# PC 20:0_20:2

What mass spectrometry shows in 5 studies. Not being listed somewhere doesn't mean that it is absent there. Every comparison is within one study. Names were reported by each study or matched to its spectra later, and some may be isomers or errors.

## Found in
• blood plasma (Homo sapiens) | 3 studies
• MCF-7 cells (Homo sapiens) | 1 study
• A549 cells (Homo sapiens) | 1 study